**Proteome of DMSO-treated human HEK293 cells measured across HILIC peptide fractions (1 to 201 of 7040)**

Human HEK293 cells were given the solvent DMSO for 24 hours as the untreated control in a study mapping proline hydroxylation sites, alongside cells treated with the prolyl hydroxylase inhibitor roxadustat (FG-4592) or the proteasome inhibitor MG-132. Whole-cell lysates were digested with trypsin, treated with PNGase F to remove N-glycans, and separated by hydrophilic interaction chromatography into many fractions that were each analysed by LC-MS. The fractionation was designed to concentrate hydrophilic hydroxyproline peptides, but every fraction was measured, so the combined data describe the bulk proteome.

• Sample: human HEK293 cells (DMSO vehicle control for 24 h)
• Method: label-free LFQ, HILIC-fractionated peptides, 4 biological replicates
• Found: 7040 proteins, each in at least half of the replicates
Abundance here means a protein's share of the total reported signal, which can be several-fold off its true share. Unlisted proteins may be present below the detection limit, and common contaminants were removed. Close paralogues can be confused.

Rank,Gene name,Description,Amount (%),Seen in
1,H2AC14/H2AC12/H2AC11/…,Histone H2A type 1-J,1.2,4/4
2,HSPA1B/HSPA1A,Heat shock 70 kDa protein 1B,0.91,4/4
3,H3-3A,Histone H3.3,0.86,4/4
4,ACTG1,"Actin, cytoplasmic 2",0.81,4/4
5,HSP90AB1,Heat shock protein HSP 90-beta,0.68,4/4
6,H2BC12,Histone H2B type 1-K,0.67,4/4
7,ENO1,Alpha-enolase,0.65,4/4
8,EEF1A1,Elongation factor 1-alpha 1,0.62,4/4
9,H4C1,Histone H4,0.59,4/4
10,HNRNPA2B1,Heterogeneous nuclear ribonucleoproteins A2/B1,0.55,4/4
11,PPIA,Peptidyl-prolyl cis-trans isomerase A,0.54,4/4
12,H1-3,Histone H1.3,0.53,4/4
13,NPM1,Nucleophosmin,0.48,4/4
14,HNRNPA1,Heterogeneous nuclear ribonucleoprotein A1,0.47,4/4
15,LDHA,L-lactate dehydrogenase A chain,0.45,4/4
16,GAPDH,Glyceraldehyde-3-phosphate dehydrogenase,0.45,4/4
17,HSPD1,"60 kDa heat shock protein, mitochondrial",0.43,4/4
18,PRDX1,Peroxiredoxin-1,0.42,4/4
19,LDHB,L-lactate dehydrogenase B chain,0.41,4/4
20,EIF4A1,Eukaryotic initiation factor 4A-I,0.41,4/4
21,HSP90AA1,Heat shock protein HSP 90-alpha,0.4,4/4
22,TRIM28,Transcription intermediary factor 1-beta,0.4,4/4
23,TUBA1B,Tubulin alpha-1B chain,0.39,4/4
24,PFN1,Profilin-1,0.39,4/4
25,NME2,Nucleoside diphosphate kinase B,0.38,4/4
26,LRRC59,Leucine-rich repeat-containing protein 59,0.38,4/4
27,NCL,Nucleolin,0.37,4/4
28,H1-2,Histone H1.2,0.36,4/4
29,PKM,Pyruvate kinase PKM,0.35,4/4
30,RPS27A,Ubiquitin-ribosomal protein eS31 fusion protein,0.35,4/4
31,NEFM,Neurofilament medium polypeptide,0.34,4/4
32,TUBB4B,Tubulin beta-4B chain,0.34,4/4
33,SFPQ,"Splicing factor, proline- and glutamine-rich",0.34,4/4
34,CKB,Creatine kinase B-type,0.34,4/4
35,RAN,GTP-binding nuclear protein Ran,0.34,4/4
36,TUBB,Tubulin beta chain,0.33,4/4
37,CA2,Carbonic anhydrase 2,0.33,4/4
38,ALDOA,Fructose-bisphosphate aldolase A,0.33,4/4
39,MDH2,"Malate dehydrogenase, mitochondrial",0.32,4/4
40,HNRNPU,Heterogeneous nuclear ribonucleoprotein U,0.32,4/4
41,RPS20,Small ribosomal subunit protein uS10,0.32,4/4
42,TPI1,Triosephosphate isomerase,0.31,4/4
43,PTMA,Prothymosin alpha,0.28,4/4
44,YWHAE,14-3-3 protein epsilon,0.27,4/4
45,CFL1,Cofilin-1,0.27,4/4
46,HSPA8,Heat shock cognate 71 kDa protein,0.26,4/4
47,TXN,Thioredoxin,0.26,4/4
48,HNRNPK,Heterogeneous nuclear ribonucleoprotein K,0.25,4/4
49,HNRNPA3,Heterogeneous nuclear ribonucleoprotein A3,0.25,4/4
50,EEF2,Elongation factor 2,0.25,4/4
51,YWHAQ,14-3-3 protein theta,0.25,4/4
52,CSE1L,Exportin-2,0.25,4/4
53,RPS7,Small ribosomal subunit protein eS7,0.25,4/4
54,PGAM1,Phosphoglycerate mutase 1,0.24,4/4
55,PGK1,Phosphoglycerate kinase 1,0.24,4/4
56,YWHAZ,14-3-3 protein zeta/delta,0.23,4/4
57,SLC25A5,ADP/ATP translocase 2,0.22,4/4
58,H2BC11,Histone H2B type 1-J,0.22,4/4
59,RPS4X,"Small ribosomal subunit protein eS4, X isoform",0.22,4/4
60,VDAC1,Non-selective voltage-gated ion channel VDAC1,0.22,4/4
61,MYL6,Myosin light polypeptide 6,0.21,4/4
62,HSPA9,"Stress-70 protein, mitochondrial",0.21,4/4
63,RPLP2,Large ribosomal subunit protein P2,0.2,4/4
64,EEF1B2,Elongation factor 1-beta,0.2,4/4
65,PLS3,Plastin-3,0.2,4/4
66,HSPE1,"10 kDa heat shock protein, mitochondrial",0.2,4/4
67,VDAC2,Non-selective voltage-gated ion channel VDAC2,0.2,4/4
68,RPL22,Large ribosomal subunit protein eL22,0.2,4/4
69,ATP5F1B,"ATP synthase F(1) complex subunit beta, mitochondrial",0.2,4/4
70,NYNRIN,Protein NYNRIN,0.2,4/4
71,RPS25,Small ribosomal subunit protein eS25,0.2,4/4
72,EEF1G,Elongation factor 1-gamma,0.2,4/4
73,HNRNPC,Heterogeneous nuclear ribonucleoproteins C1/C2,0.19,4/4
74,ALYREF,THO complex subunit 4,0.19,4/4
75,SUMO2,Small ubiquitin-related modifier 2,0.19,4/4
76,DDX39B,Spliceosome RNA helicase DDX39B,0.19,4/4
77,VIM,Vimentin,0.19,4/4
78,TBCA,Tubulin-specific chaperone A,0.19,4/4
79,PTBP1,Polypyrimidine tract-binding protein 1,0.19,4/4
80,CCT2,T-complex protein 1 subunit beta,0.19,4/4
81,GSTP1,Glutathione S-transferase P,0.18,4/4
82,MIF,Macrophage migration inhibitory factor,0.18,4/4
83,EEF1D,Elongation factor 1-delta,0.18,4/4
84,UBE2M,NEDD8-conjugating enzyme Ubc12,0.18,4/4
85,RPS13,Small ribosomal subunit protein uS15,0.18,4/4
86,HNRNPAB,Heterogeneous nuclear ribonucleoprotein A/B,0.18,4/4
87,NEFL,Neurofilament light polypeptide,0.17,4/4
88,RPS3A,Small ribosomal subunit protein eS1,0.17,4/4
89,GOT2,"Aspartate aminotransferase, mitochondrial",0.17,4/4
90,PARP1,Poly [ADP-ribose] polymerase 1,0.17,4/4
91,RPS18,Small ribosomal subunit protein uS13,0.17,4/4
92,RPS10,Small ribosomal subunit protein eS10,0.17,4/4
93,HSPA5,Endoplasmic reticulum chaperone BiP,0.17,4/4
94,CCT8,T-complex protein 1 subunit theta,0.17,4/4
95,KHSRP,Far upstream element-binding protein 2,0.17,4/4
96,SRSF3,Serine/arginine-rich splicing factor 3,0.17,4/4
97,ILF2,Interleukin enhancer-binding factor 2,0.16,4/4
98,RANBP1,Ran-specific GTPase-activating protein,0.16,4/4
99,HNRNPR,Heterogeneous nuclear ribonucleoprotein R,0.16,4/4
100,H1-4,Histone H1.4,0.16,4/4
101,RPL5,Large ribosomal subunit protein uL18,0.16,4/4
102,HSP90AB2P,Putative heat shock protein HSP 90-beta 2,0.16,4/4
103,RPSA/RPSA2,Small ribosomal subunit protein uS2,0.16,4/4
104,CACYBP,Calcyclin-binding protein,0.16,4/4
105,HNRNPD,Heterogeneous nuclear ribonucleoprotein D0,0.16,4/4
106,NONO,Non-POU domain-containing octamer-binding protein,0.16,4/4
107,HNRNPM,Heterogeneous nuclear ribonucleoprotein M,0.16,4/4
108,RPLP0/RPLP0P6,Large ribosomal subunit protein uL10,0.15,4/4
109,HINT1,Adenosine 5'-monophosphoramidase HINT1,0.15,4/4
110,ATP5F1A,"ATP synthase F(1) complex subunit alpha, mitochondrial",0.15,4/4
111,RPL8,Large ribosomal subunit protein uL2,0.15,4/4
112,FASN,Fatty acid synthase,0.15,4/4
113,RPS9,Small ribosomal subunit protein uS4,0.15,4/4
114,UBA1,Ubiquitin-like modifier-activating enzyme 1,0.15,4/4
115,HMGB1/HMGB1P1,High mobility group protein B1,0.15,4/4
116,ACTC1,"Actin, alpha cardiac muscle 1",0.15,4/4
117,CCT4,T-complex protein 1 subunit delta,0.15,4/4
118,RPL18,Large ribosomal subunit protein eL18,0.15,4/4
119,SYNCRIP,Heterogeneous nuclear ribonucleoprotein Q,0.15,4/4
120,CANX,Calnexin,0.15,4/4
121,PCBP2,Poly(rC)-binding protein 2,0.14,4/4
122,RBBP7,Histone-binding protein RBBP7,0.14,4/4
123,CCT5,T-complex protein 1 subunit epsilon,0.14,4/4
124,STIP1,Stress-induced-phosphoprotein 1,0.14,4/4
125,MYH9,Myosin-9,0.14,4/4
126,ERH,Enhancer of rudimentary homolog,0.14,4/4
127,RPL21,Large ribosomal subunit protein eL21,0.14,4/4
128,PPIB,Peptidyl-prolyl cis-trans isomerase B,0.14,4/4
129,RPS19,Small ribosomal subunit protein eS19,0.14,4/4
130,OAT,"Ornithine aminotransferase, mitochondrial",0.14,4/4
131,KPNA2,Importin subunit alpha-1,0.14,4/4
132,KPNB1,Importin subunit beta-1,0.13,4/4
133,RPL29,Large ribosomal subunit protein eL29,0.13,4/4
134,CCT3,T-complex protein 1 subunit gamma,0.13,4/4
135,RPS2,Small ribosomal subunit protein uS5,0.13,4/4
136,RBMX,"RNA-binding motif protein, X chromosome",0.13,4/4
137,MATR3,Matrin-3,0.13,4/4
138,H2AZ1/H2AZ2,Histone H2A.Z,0.13,4/4
139,RPL12,Large ribosomal subunit protein uL11,0.13,4/4
140,PARK7,Parkinson disease protein 7,0.13,4/4
141,ANXA2,Annexin A2,0.13,4/4
142,MACROH2A1,Core histone macro-H2A.1,0.13,4/4
143,CCT6A,T-complex protein 1 subunit zeta,0.12,4/4
144,XRCC5,X-ray repair cross-complementing protein 5,0.12,4/4
145,HSP90B1,Endoplasmin,0.12,4/4
146,YBX1,Y-box-binding protein 1,0.12,4/4
147,CALR,Calreticulin,0.12,4/4
148,SRSF2,Serine/arginine-rich splicing factor 2,0.12,4/4
149,SSB,Lupus La protein,0.12,4/4
150,XRCC6,X-ray repair cross-complementing protein 6,0.12,4/4
151,TAF15,TATA-binding protein-associated factor 2N,0.12,4/4
152,ST13/ST13P5,Hsc70-interacting protein,0.12,4/4
153,YBX3,Y-box-binding protein 3,0.12,4/4
154,PAICS,Bifunctional phosphoribosylaminoimidazole carboxylase/phosphoribosylaminoimidazole succinocarboxamide synthetase,0.12,4/4
155,DDX5,Probable ATP-dependent RNA helicase DDX5,0.12,4/4
156,CDC37,Hsp90 co-chaperone Cdc37,0.12,4/4
157,RPS23,Small ribosomal subunit protein uS12,0.12,4/4
158,PRDX2,Peroxiredoxin-2,0.12,4/4
159,HNRNPH1,Heterogeneous nuclear ribonucleoprotein H,0.12,4/4
160,DDX21,Nucleolar RNA helicase 2,0.12,4/4
161,PHB1,Prohibitin 1,0.12,4/4
162,EIF5A/EIF5AL1,Eukaryotic translation initiation factor 5A-1,0.12,4/4
163,YWHAG,14-3-3 protein gamma,0.12,4/4
164,ETFA,"Electron transfer flavoprotein subunit alpha, mitochondrial",0.11,4/4
165,SERBP1,SERPINE1 mRNA-binding protein 1,0.11,4/4
166,GPI,Glucose-6-phosphate isomerase,0.11,4/4
167,RPL6,Large ribosomal subunit protein eL6,0.11,4/4
168,RPL15,Large ribosomal subunit protein eL15,0.11,4/4
169,RPS14,Small ribosomal subunit protein uS11,0.11,4/4
170,RPL11,Large ribosomal subunit protein uL5,0.11,4/4
171,RPS5,Small ribosomal subunit protein uS7,0.11,4/4
172,RPS3,Small ribosomal subunit protein uS3,0.11,4/4
173,TUFM,"Elongation factor Tu, mitochondrial",0.11,4/4
174,DEPDC1,DEP domain-containing protein 1A,0.11,2/4
175,DDX17,Probable ATP-dependent RNA helicase DDX17,0.11,4/4
176,DHX9,ATP-dependent RNA helicase A,0.11,4/4
177,CLTC,Clathrin heavy chain 1,0.11,4/4
178,PRDX3,"Thioredoxin-dependent peroxide reductase, mitochondrial",0.11,4/4
179,GLO1,Lactoylglutathione lyase,0.11,4/4
180,PDIA6,Protein disulfide-isomerase A6,0.11,4/4
181,ILF3,Interleukin enhancer-binding factor 3,0.1,4/4
182,PA2G4,Proliferation-associated protein 2G4,0.1,4/4
183,HMGB2,High mobility group protein B2,0.1,4/4
184,U2AF2,Splicing factor U2AF 65 kDa subunit,0.1,4/4
185,RPS16,Small ribosomal subunit protein uS9,0.1,4/4
186,ELAVL1,ELAV-like protein 1,0.1,4/4
187,RPL34,Large ribosomal subunit protein eL34,0.1,4/4
188,RPL13,Large ribosomal subunit protein eL13,0.1,4/4
189,RPL7,Large ribosomal subunit protein uL30,0.1,4/4
190,TCP1,T-complex protein 1 subunit alpha,0.1,4/4
191,RPL27,Large ribosomal subunit protein eL27,0.099,4/4
192,RPL17,Large ribosomal subunit protein uL22,0.099,4/4
193,ANP32B,Acidic leucine-rich nuclear phosphoprotein 32 family member B,0.098,4/4
194,CCT7,T-complex protein 1 subunit eta,0.098,4/4
195,RPL23A,Large ribosomal subunit protein uL23,0.098,4/4
196,HSPA4,Heat shock 70 kDa protein 4,0.097,4/4
197,NME1,Nucleoside diphosphate kinase A,0.097,4/4
198,CYCS,Cytochrome c,0.096,4/4
199,PPA1,Inorganic pyrophosphatase,0.096,4/4
200,RPS28,Small ribosomal subunit protein eS28,0.096,4/4
201,RPS15A,Small ribosomal subunit protein uS8,0.095,4/4

The most abundant proteins are core histones and linker histones, HSP70 and HSP90 chaperones, actin and tubulins, glycolytic enzymes such as enolase, GAPDH, LDHA and pyruvate kinase, and hnRNP splicing factors, as expected for a fast-growing cultured cell line. Neurofilament medium chain (NEFM) and brain-type creatine kinase (CKB) are also high, consistent with the neuronal-like features often reported for HEK293 cells. The values are each protein's percentage share of the total measured intensity, not absolute amounts.